# Extruded nanovesicles versus whole cells of human trophectoderm stem cells: protein differences (rows 1–281 of 563)

Nanovesicles were produced by extruding human trophectoderm stem cells through small-pore membranes and compared with lysates of the same cells. Extrusion reseals fragments of cellular membranes into vesicles. The comparison shows which cell proteins these vesicles concentrate and which they lose.

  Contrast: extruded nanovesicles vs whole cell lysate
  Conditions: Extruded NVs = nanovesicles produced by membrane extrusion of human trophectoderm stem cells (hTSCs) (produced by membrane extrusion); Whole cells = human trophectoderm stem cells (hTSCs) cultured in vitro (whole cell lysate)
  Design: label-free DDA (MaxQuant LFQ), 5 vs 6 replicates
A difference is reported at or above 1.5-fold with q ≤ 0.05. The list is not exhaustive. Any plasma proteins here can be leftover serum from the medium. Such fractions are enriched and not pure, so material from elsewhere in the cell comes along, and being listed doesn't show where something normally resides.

Of 2315 proteins tested, 227 were higher and 336 lower in “Extruded NVs” than in “Whole cells”.

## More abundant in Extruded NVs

| gene name | protein | fold change | consistent replicates |
| --- | --- | --- | --- |
| RNF213 | E3 ubiquitin-protein ligase RNF213 | 12-fold | 5/5 |
| HSD17B2 | 17-beta-hydroxysteroid dehydrogenase type 2 | 12-fold | 5/5 |
| PLAT | Tissue-type plasminogen activator | 11-fold | 5/5 |
| PDGFRA | Platelet-derived growth factor receptor alpha | 9.1-fold | 5/5 |
| VCAM1 | Vascular cell adhesion protein 1 | 7.8-fold | 5/5 |
| RPL39P5/RPL39 | Putative ribosomal protein eL39-like 5 | 6.3-fold | 2/2 |
| MYO5A | Unconventional myosin-Va | 6.3-fold | 5/5 |
| MYO18A | Unconventional myosin-XVIIIa | 6.1-fold | 5/5 |
| FARP1 | FERM, ARHGEF and pleckstrin domain-containing protein 1 | 5.9-fold | 5/5 |
| MOV10 | Helicase MOV-10 | 5.7-fold | 5/5 |
| IKBKB | Inhibitor of nuclear factor kappa-B kinase subunit beta | 5.7-fold | 5/5 |
| RAB27B | Ras-related protein Rab-27B | 5.6-fold | 5/5 |
| TMTC3 | Protein O-mannosyl-transferase TMTC3 | 5.5-fold | 5/5 |
| ERMP1 | Endoplasmic reticulum metallopeptidase 1 | 5.3-fold | 5/5 |
| TAP2 | Antigen peptide transporter 2 | 4.9-fold | 4/4 |
| EVA1B | Protein eva-1 homolog B | 4.8-fold | 2/2 |
| TMEM245 | Transmembrane protein 245 | 4.7-fold | 5/5 |
| POFUT1 | GDP-fucose protein O-fucosyltransferase 1 | 4.5-fold | 2/2 |
| ADAM10 | Disintegrin and metalloproteinase domain-containing protein 10 | 4.5-fold | 5/5 |
| SLC1A1 | Excitatory amino acid transporter 3 | 4.5-fold | 2/2 |
| NDUFB10 | NADH dehydrogenase [ubiquinone] 1 beta subcomplex subunit 10 | 4.3-fold | 5/5 |
| GK/GK3 | Glycerol kinase | 4.2-fold | 5/5 |
| EMC3 | ER membrane protein complex subunit 3 | 4-fold | 5/5 |
| DNAJC11 | DnaJ homolog subfamily C member 11 | 3.9-fold | 5/5 |
| ANKZF1 | tRNA endonuclease ANKZF1 | 3.9-fold | 3/3 |
| TAPBP | Tapasin | 3.8-fold | 5/5 |
| LACTB | Serine beta-lactamase-like protein LACTB, mitochondrial | 3.6-fold | 5/5 |
| IARS2 | Isoleucine--tRNA ligase, mitochondrial | 3.6-fold | 5/5 |
| SLC2A1 | Solute carrier family 2, facilitated glucose transporter member 1 | 3.6-fold | 5/5 |
| CYB5R1 | NADH-cytochrome b5 reductase 1 | 3.6-fold | 5/5 |
| TRPA1 | Transient receptor potential cation channel subfamily A member 1 | 3.5-fold | 5/5 |
| PGRMC1 | Membrane-associated progesterone receptor component 1 | 3.5-fold | 5/5 |
| IKBIP | Inhibitor of nuclear factor kappa-B kinase-interacting protein | 3.4-fold | 5/5 |
| MFSD10 | Major facilitator superfamily domain-containing protein 10 | 3.4-fold | 4/4 |
| MMP14 | Matrix metalloproteinase-14 | 3.4-fold | 5/5 |
| MAN1B1 | Endoplasmic reticulum mannosyl-oligosaccharide 1,2-alpha-mannosidase | 3.3-fold | 4/4 |
| COX4I1 | Cytochrome c oxidase subunit 4 isoform 1, mitochondrial | 3.3-fold | 5/5 |
| ARIH1 | E3 ubiquitin-protein ligase ARIH1 | 3.3-fold | 2/2 |
| NDUFB8 | NADH dehydrogenase [ubiquinone] 1 beta subcomplex subunit 8, mitochondrial | 3.3-fold | 5/5 |
| FRYL | Protein furry homolog-like | 3.3-fold | 5/5 |
| ELP1 | Elongator complex protein 1 | 3.3-fold | 5/5 |
| SKIC3 | Superkiller complex protein 3 | 3.3-fold | 5/5 |
| VPS11 | Vacuolar protein sorting-associated protein 11 homolog | 3.2-fold | 5/5 |
| SQOR | Sulfide:quinone oxidoreductase, mitochondrial | 3.2-fold | 5/5 |
| ABHD12 | Lysophosphatidylserine lipase ABHD12 | 3.2-fold | 5/5 |
| GALNT1 | Polypeptide N-acetylgalactosaminyltransferase 1 | 3.2-fold | 5/5 |
| ACOT1/ACOT2 | Acyl-coenzyme A thioesterase 1 | 3.2-fold | 5/5 |
| UQCRH/UQCRHL | Cytochrome b-c1 complex subunit 6, mitochondrial | 3.1-fold | 3/3 |
| MTCH2 | Mitochondrial carrier homolog 2 | 3.1-fold | 5/5 |
| NCLN | BOS complex subunit NCLN | 3.1-fold | 5/5 |
| AGK | Acylglycerol kinase, mitochondrial | 3.1-fold | 5/5 |
| ME1 | NADP-dependent malic enzyme | 3.1-fold | 2/2 |
| TOMM70 | Mitochondrial import receptor subunit TOM70 | 3.1-fold | 5/5 |
| NNT | NAD(P) transhydrogenase, mitochondrial | 3.1-fold | 5/5 |
| ATAD1 | Outer mitochondrial transmembrane helix translocase | 3.1-fold | 2/2 |
| MOGS | Mannosyl-oligosaccharide glucosidase | 3.1-fold | 5/5 |
| CPD | Carboxypeptidase D | 3.1-fold | 5/5 |
| TMEM256 | Transmembrane protein 256 | 3.1-fold | 3/3 |
| BCL2L13 | Bcl-2-like protein 13 | 3-fold | 5/5 |
| ATP13A1 | Endoplasmic reticulum transmembrane helix translocase | 3-fold | 5/5 |
| NCEH1 | Neutral cholesterol ester hydrolase 1 | 3-fold | 5/5 |
| SNX9 | Sorting nexin-9 | 3-fold | 5/5 |
| FAR1 | Fatty acyl-CoA reductase 1 | 3-fold | 5/5 |
| WLS | Protein wntless homolog | 2.9-fold | 5/5 |
| AKT1 | RAC-alpha serine/threonine-protein kinase | 2.9-fold | 2/2 |
| WFS1 | Wolframin | 2.9-fold | 5/5 |
| HMOX2 | Heme oxygenase 2 | 2.9-fold | 5/5 |
| APOOL | MICOS complex subunit MIC27 | 2.9-fold | 5/5 |
| NDUFB3 | NADH dehydrogenase [ubiquinone] 1 beta subcomplex subunit 3 | 2.9-fold | 5/5 |
| SAMM50 | Sorting and assembly machinery component 50 homolog | 2.9-fold | 5/5 |
| COL12A1 | Collagen alpha-1(XII) chain | 2.9-fold | 5/5 |
| SLC25A12 | Electrogenic aspartate/glutamate antiporter SLC25A12, mitochondrial | 2.8-fold | 5/5 |
| NBAS | NBAS subunit of NRZ tethering complex | 2.8-fold | 5/5 |
| ABCB6 | ATP-binding cassette sub-family B member 6 | 2.8-fold | 4/4 |
| SFXN1 | Sideroflexin-1 | 2.8-fold | 5/5 |
| CNTNAP1 | Contactin-associated protein 1 | 2.8-fold | 5/5 |
| SERPINE2 | Glia-derived nexin | 2.8-fold | 5/5 |
| RPL18A | Large ribosomal subunit protein eL20 | 2.8-fold | 5/5 |
| CISD1 | CDGSH iron-sulfur domain-containing protein 1 | 2.8-fold | 5/5 |
| MYH10 | Myosin-10 | 2.8-fold | 5/5 |
| ESYT2 | Extended synaptotagmin-2 | 2.8-fold | 5/5 |
| SCCPDH | Saccharopine dehydrogenase-like oxidoreductase | 2.7-fold | 5/5 |
| CCDC47 | PAT complex subunit CCDC47 | 2.7-fold | 5/5 |
| MRPL37 | Large ribosomal subunit protein mL37 | 2.7-fold | 5/5 |
| MPDU1 | Mannose-P-dolichol utilization defect 1 protein | 2.7-fold | 2/2 |
| AGPS | Alkyldihydroxyacetonephosphate synthase, peroxisomal | 2.7-fold | 5/5 |
| ATAD3A | ATPase family AAA domain-containing protein 3A | 2.7-fold | 5/5 |
| SLC25A1 | Tricarboxylate transport protein, mitochondrial | 2.7-fold | 5/5 |
| TBL2 | Transducin beta-like protein 2 | 2.7-fold | 5/5 |
| STING1 | Stimulator of interferon genes protein | 2.7-fold | 5/5 |
| MMS19 | MMS19 nucleotide excision repair protein homolog | 2.7-fold | 2/2 |
| CAT | Catalase | 2.6-fold | 5/5 |
| MRPS21 | Small ribosomal subunit protein bS21m | 2.6-fold | 4/4 |
| SSR1 | Translocon-associated protein subunit alpha | 2.6-fold | 5/5 |
| PLXNB2 | Plexin-B2 | 2.6-fold | 5/5 |
| SLC25A24 | Mitochondrial adenyl nucleotide antiporter SLC25A24 | 2.6-fold | 5/5 |
| ERLIN2 | Erlin-2 | 2.6-fold | 5/5 |
| SLC25A3 | Solute carrier family 25 member 3 | 2.6-fold | 5/5 |
| LNPK | Endoplasmic reticulum junction formation protein lunapark | 2.6-fold | 5/5 |
| CYB5A | Cytochrome b5 | 2.6-fold | 5/5 |
| MYL12A | Myosin regulatory light chain 12A | 2.6-fold | 5/5 |
| SFXN3 | Sideroflexin-3 | 2.6-fold | 5/5 |
| EMC2 | ER membrane protein complex subunit 2 | 2.6-fold | 5/5 |
| LETM1 | Mitochondrial proton/calcium exchanger protein | 2.6-fold | 5/5 |
| SEC63 | Translocation protein SEC63 homolog | 2.6-fold | 5/5 |
| OSBPL3 | Oxysterol-binding protein-related protein 3 | 2.6-fold | 5/5 |
| STT3A | Dolichyl-diphosphooligosaccharide--protein glycosyltransferase subunit STT3A | 2.6-fold | 5/5 |
| PEX14 | Peroxisomal membrane protein PEX14 | 2.5-fold | 5/5 |
| OPA1 | Dynamin-like GTPase OPA1, mitochondrial | 2.5-fold | 5/5 |
| SACM1L | Phosphatidylinositol-3-phosphatase SAC1 | 2.5-fold | 5/5 |
| TAP1 | Antigen peptide transporter 1 | 2.5-fold | 5/5 |
| NDUFS3 | NADH dehydrogenase [ubiquinone] iron-sulfur protein 3, mitochondrial | 2.5-fold | 5/5 |
| EIF2B4 | Translation initiation factor eIF2B subunit delta | 2.5-fold | 5/5 |
| VPS16 | Vacuolar protein sorting-associated protein 16 homolog | 2.5-fold | 5/5 |
| SEL1L | Protein sel-1 homolog 1 | 2.5-fold | 5/5 |
| GLG1 | Golgi apparatus protein 1 | 2.5-fold | 5/5 |
| AK4 | Adenylate kinase 4, mitochondrial | 2.5-fold | 5/5 |
| CPT1A | Carnitine O-palmitoyltransferase 1, liver isoform | 2.5-fold | 5/5 |
| DERL2 | Derlin-2 | 2.5-fold | 2/2 |
| ASPH | Aspartyl/asparaginyl beta-hydroxylase | 2.5-fold | 5/5 |
| EMC1 | ER membrane protein complex subunit 1 | 2.5-fold | 5/5 |
| ATP6AP1 | V-type proton ATPase subunit S1 | 2.5-fold | 5/5 |
| MRPS22 | Small ribosomal subunit protein mS22 | 2.5-fold | 5/5 |
| ACSL3 | Fatty acid CoA ligase Acsl3 | 2.5-fold | 5/5 |
| CPT2 | Carnitine O-palmitoyltransferase 2, mitochondrial | 2.4-fold | 5/5 |
| STOM | Stomatin | 2.4-fold | 5/5 |
| PBXIP1 | Pre-B-cell leukemia transcription factor-interacting protein 1 | 2.4-fold | 5/5 |
| APMAP | Adipocyte plasma membrane-associated protein | 2.4-fold | 5/5 |
| NOMO3/NOMO2 | BOS complex subunit NOMO3 | 2.4-fold | 5/5 |
| IMMT | MICOS complex subunit MIC60 | 2.4-fold | 5/5 |
| PDHB | Pyruvate dehydrogenase E1 component subunit beta, mitochondrial | 2.4-fold | 5/5 |
| TMED5 | Transmembrane emp24 domain-containing protein 5 | 2.4-fold | 5/5 |
| LMAN2 | Vesicular integral-membrane protein VIP36 | 2.4-fold | 5/5 |
| ATP6AP2 | Renin receptor | 2.4-fold | 5/5 |

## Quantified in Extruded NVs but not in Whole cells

| gene | name | replicates detected |
| --- | --- | --- |
| MTCH1 | Mitochondrial carrier homolog 1 | 5/5 |
| NDUFS7 | NADH dehydrogenase [ubiquinone] iron-sulfur protein 7, mitochondrial | 4/5 |
| APOO | MICOS complex subunit MIC26 | 5/5 |
| MRPL15 | Large ribosomal subunit protein uL15m | 5/5 |
| UBAC2 | Ubiquitin-associated domain-containing protein 2 | 4/5 |
| MRPS11 | Small ribosomal subunit protein uS11m | 4/5 |
| MYCBP2 | E3 ubiquitin-protein ligase MYCBP2 | 5/5 |
| ABLIM3 | Actin-binding LIM protein 3 | 5/5 |
| MRPS15 | Small ribosomal subunit protein uS15m | 5/5 |
| MRPS17 | Small ribosomal subunit protein uS17m | 4/5 |
| GAS6 | Growth arrest-specific protein 6 | 5/5 |
| TRIM3 | Tripartite motif-containing protein 3 | 4/5 |

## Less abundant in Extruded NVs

| gene | protein | fold change | consistent replicates |
| --- | --- | --- | --- |
| PSME1 | Proteasome activator complex subunit 1 | 97-fold | 2/2 |
| ARHGDIA | Rho GDP-dissociation inhibitor 1 | 85-fold | 5/5 |
| ANXA6 | Annexin A6 | 81-fold | 5/5 |
| TAGLN | Transgelin | 75-fold | 5/5 |
| STIP1 | Stress-induced-phosphoprotein 1 | 71-fold | 2/2 |
| WARS1 | Tryptophan--tRNA ligase, cytoplasmic | 68-fold | 5/5 |
| PPA1 | Inorganic pyrophosphatase | 64-fold | 3/3 |
| USP14 | Ubiquitin carboxyl-terminal hydrolase 14 | 51-fold | 2/2 |
| DCTN2 | Dynactin subunit 2 | 45-fold | 2/2 |
| ANXA5 | Annexin A5 | 44-fold | 5/5 |
| ALDOC | Fructose-bisphosphate aldolase C | 44-fold | 5/5 |
| CDV3 | Protein CDV3 homolog | 44-fold | 4/4 |
| FAM114A1 | Protein NOXP20 | 43-fold | 4/4 |
| ACO1 | Cytoplasmic aconitate hydratase | 38-fold | 4/4 |
| CDC37 | Hsp90 co-chaperone Cdc37 | 37-fold | 3/3 |
| EIF5A/EIF5AL1 | Eukaryotic translation initiation factor 5A-1 | 34-fold | 2/2 |
| PAICS | Bifunctional phosphoribosylaminoimidazole carboxylase/phosphoribosylaminoimidazole succinocarboxamide synthetase | 33-fold | 4/4 |
| UBAP2L | Ubiquitin-associated protein 2-like | 32-fold | 4/4 |
| IMPDH2 | Inosine-5'-monophosphate dehydrogenase 2 | 31-fold | 3/3 |
| UBA1 | Ubiquitin-like modifier-activating enzyme 1 | 30-fold | 5/5 |
| AHNAK2 | Protein AHNAK2 | 29-fold | 2/2 |
| GSTO1 | Glutathione S-transferase omega-1 | 29-fold | 2/2 |
| ACOT7 | Cytosolic acyl coenzyme A thioester hydrolase | 27-fold | 2/2 |
| RPS21 | Small ribosomal subunit protein eS21 | 26-fold | 3/3 |
| ANXA1 | Annexin A1 | 26-fold | 5/5 |
| CACYBP | Calcyclin-binding protein | 25-fold | 4/4 |
| NME1/NME2 | Nucleoside diphosphate kinase A | 25-fold | 5/5 |
| ENO1 | Alpha-enolase | 24-fold | 5/5 |
| SRRM2 | Serine/arginine repetitive matrix protein 2 | 24-fold | 4/4 |
| RANBP1 | Ran-specific GTPase-activating protein | 24-fold | 2/2 |
| TPR | Nucleoprotein TPR | 23-fold | 2/2 |
| TAGLN2 | Transgelin-2 | 23-fold | 5/5 |
| TPM2 | Tropomyosin beta chain | 22-fold | 5/5 |
| CCT4 | T-complex protein 1 subunit delta | 20-fold | 5/5 |
| PRDX2 | Peroxiredoxin-2 | 20-fold | 2/2 |
| CCT8 | T-complex protein 1 subunit theta | 19-fold | 5/5 |
| SERBP1 | SERPINE1 mRNA-binding protein 1 | 19-fold | 2/2 |
| GPI | Glucose-6-phosphate isomerase | 19-fold | 4/4 |
| CCT5 | T-complex protein 1 subunit epsilon | 18-fold | 5/5 |
| KHSRP | Far upstream element-binding protein 2 | 18-fold | 5/5 |
| ALDOA | Fructose-bisphosphate aldolase A | 17-fold | 5/5 |
| MAP4 | Microtubule-associated protein 4 | 17-fold | 5/5 |
| TPM3 | Tropomyosin alpha-3 chain | 16-fold | 5/5 |
| GDI1 | Rab GDP dissociation inhibitor alpha | 16-fold | 2/2 |
| TPM4 | Tropomyosin alpha-4 chain | 16-fold | 3/3 |
| EDF1 | Endothelial differentiation-related factor 1 | 16-fold | 2/2 |
| PSMA5 | Proteasome subunit alpha type-5 | 15-fold | 4/4 |
| ANXA11 | Annexin A11 | 15-fold | 3/3 |
| PFN1 | Profilin-1 | 15-fold | 5/5 |
| CCT2 | T-complex protein 1 subunit beta | 15-fold | 5/5 |
| PARK7 | Parkinson disease protein 7 | 14-fold | 4/4 |
| TALDO1 | Transaldolase | 14-fold | 2/2 |
| TPP2 | Tripeptidyl-peptidase 2 | 14-fold | 2/2 |
| AHCY | Adenosylhomocysteinase | 14-fold | 4/4 |
| VCL | Vinculin | 14-fold | 5/5 |
| VAT1L | Synaptic vesicle membrane protein VAT-1 homolog-like | 14-fold | 2/2 |
| ANXA4 | Annexin A4 | 13-fold | 2/2 |
| PRDX1 | Peroxiredoxin-1 | 13-fold | 5/5 |
| CCAR2 | Cell cycle and apoptosis regulator protein 2 | 13-fold | 4/4 |
| FKBP1A | Peptidyl-prolyl cis-trans isomerase FKBP1A | 13-fold | 3/3 |
| SNX1 | Sorting nexin-1 | 12-fold | 3/3 |
| CTTN | Src substrate cortactin | 12-fold | 5/5 |
| PSMB1 | Proteasome subunit beta type-1 | 12-fold | 2/2 |
| DDX39B | Spliceosome RNA helicase DDX39B | 12-fold | 5/5 |
| CAPZA1 | F-actin-capping protein subunit alpha-1 | 12-fold | 5/5 |
| CAPZB | F-actin-capping protein subunit beta | 12-fold | 4/4 |
| EIF4A1 | Eukaryotic initiation factor 4A-I | 11-fold | 5/5 |
| CAPNS1 | Calpain small subunit 1 | 11-fold | 5/5 |
| RPSA | Small ribosomal subunit protein uS2 | 11-fold | 5/5 |
| UBQLN1 | Ubiquilin-1 | 11-fold | 4/4 |
| CNDP2 | Cytosolic non-specific dipeptidase | 10-fold | 2/2 |
| EIF4A3 | Eukaryotic initiation factor 4A-III | 10-fold | 3/3 |
| CNN3 | Calponin-3 | 10-fold | 5/5 |
| PTPN11 | Tyrosine-protein phosphatase non-receptor type 11 | 9.9-fold | 3/3 |
| PSMD7 | 26S proteasome non-ATPase regulatory subunit 7 | 9.8-fold | 5/5 |
| CBX3 | Chromobox protein homolog 3 | 9.8-fold | 2/2 |
| HARS1 | Histidine--tRNA ligase, cytoplasmic | 9.7-fold | 3/3 |
| YWHAQ | 14-3-3 protein theta | 9.7-fold | 5/5 |
| YWHAE | 14-3-3 protein epsilon | 9.4-fold | 5/5 |
| GDI2 | Rab GDP dissociation inhibitor beta | 9.4-fold | 2/2 |
| CLIP1 | CAP-Gly domain-containing linker protein 1 | 9.4-fold | 4/4 |
| DPYSL2 | Dihydropyrimidinase-related protein 2 | 9.3-fold | 5/5 |
| SERPINB6 | Serpin B6 | 8.9-fold | 4/4 |
| CALD1 | Caldesmon | 8.8-fold | 5/5 |
| CCT3 | T-complex protein 1 subunit gamma | 8.7-fold | 5/5 |
| FUBP1 | Far upstream element-binding protein 1 | 8.6-fold | 3/3 |
| NAP1L1 | Nucleosome assembly protein 1-like 1 | 8.5-fold | 5/5 |
| CCT7 | T-complex protein 1 subunit eta | 8.5-fold | 5/5 |
| CAP1 | Adenylyl cyclase-associated protein 1 | 8.5-fold | 5/5 |
| UCHL1 | Ubiquitin carboxyl-terminal hydrolase isozyme L1 | 8.3-fold | 5/5 |
| PHGDH | D-3-phosphoglycerate dehydrogenase | 8.2-fold | 5/5 |
| GSR | Glutathione reductase, mitochondrial | 8.1-fold | 5/5 |
| ACBD3 | Golgi resident protein GCP60 | 8.1-fold | 4/4 |
| HSPA4 | Heat shock 70 kDa protein 4 | 7.9-fold | 5/5 |
| ARPC5 | Actin-related protein 2/3 complex subunit 5 | 7.7-fold | 3/3 |
| YWHAB | 14-3-3 protein beta/alpha | 7.7-fold | 5/5 |
| CAPZA2 | F-actin-capping protein subunit alpha-2 | 7.6-fold | 4/4 |
| PSMD11 | 26S proteasome non-ATPase regulatory subunit 11 | 7.6-fold | 4/4 |
| FKBP3 | Peptidyl-prolyl cis-trans isomerase FKBP3 | 7.5-fold | 4/4 |
| HSPA1B/HSPA1A | Heat shock 70 kDa protein 1B | 7.5-fold | 5/5 |
| YWHAZ | 14-3-3 protein zeta/delta | 7.5-fold | 5/5 |
| PGK1 | Phosphoglycerate kinase 1 | 7.4-fold | 5/5 |
| TNKS1BP1 | 182 kDa tankyrase-1-binding protein | 7.4-fold | 4/4 |
| PSMD14 | 26S proteasome non-ATPase regulatory subunit 14 | 7.2-fold | 4/4 |
| GSN | Gelsolin | 7.1-fold | 2/2 |
| PTGR1 | Prostaglandin reductase 1 | 7-fold | 3/3 |
| SF3A1 | Splicing factor 3A subunit 1 | 7-fold | 3/3 |
| NNMT | Nicotinamide N-methyltransferase | 7-fold | 5/5 |
| SNU13 | Ribonucloprotein | 7-fold | 3/3 |
| CFL1 | Cofilin-1 | 6.9-fold | 5/5 |
| DCTN1 | Dynactin subunit 1 | 6.8-fold | 3/3 |
| FDPS | Farnesyl pyrophosphate synthase | 6.8-fold | 2/2 |
| DPYSL3 | Dihydropyrimidinase-related protein 3 | 6.7-fold | 5/5 |
| COPS5 | COP9 signalosome complex subunit 5 | 6.6-fold | 2/2 |
| UBE2L3 | Ubiquitin-conjugating enzyme E2 L3 | 6.6-fold | 2/2 |
| CCT6A | T-complex protein 1 subunit zeta | 6.5-fold | 5/5 |
| PSMB9 | Proteasome subunit beta type-9 | 6.5-fold | 2/2 |
| PSMD12 | 26S proteasome non-ATPase regulatory subunit 12 | 6.5-fold | 5/5 |
| LASP1 | LIM and SH3 domain protein 1 | 6.3-fold | 2/2 |
| RUVBL1 | RuvB-like 1 | 6.3-fold | 5/5 |
| HSPB1 | Heat shock protein beta-1 | 6.2-fold | 5/5 |
| RNH1 | Ribonuclease inhibitor | 6.1-fold | 4/4 |
| EEA1 | Early endosome antigen 1 | 6.1-fold | 5/5 |
| DBN1 | Drebrin | 6.1-fold | 5/5 |
| LDHB | L-lactate dehydrogenase B chain | 6.1-fold | 5/5 |
| YWHAH | 14-3-3 protein eta | 6-fold | 5/5 |
| HCFC1 | Host cell factor 1 | 6-fold | 2/2 |
| EZR | Ezrin | 6-fold | 5/5 |
| NACA | Nascent polypeptide-associated complex subunit alpha | 5.8-fold | 4/4 |
| PDCD6IP | Programmed cell death 6-interacting protein | 5.8-fold | 5/5 |
| RAP1GDS1 | Rap1 GTPase-GDP dissociation stimulator 1 | 5.8-fold | 2/2 |
| SERPINB9 | Serpin B9 | 5.7-fold | 2/2 |
| TCP1 | T-complex protein 1 subunit alpha | 5.7-fold | 5/5 |
| EEF1B2 | Elongation factor 1-beta | 5.6-fold | 4/4 |
| ZYX | Zyxin | 5.6-fold | 5/5 |

Proteins higher in nanovesicles are mostly membrane- or organelle-bound, including mitochondrial ribosome and respiratory-chain subunits, TOMM70 and ER membrane proteins such as EMC3, TAP2 and tapasin. Lower ones are largely soluble cytosolic proteins such as PSME1, ARHGDIA, annexins, enolase and aminoacyl-tRNA ligases. Since the vesicles are made from the cells themselves, the differences reflect what extrusion and vesicle purification retain or discard rather than any change in gene expression.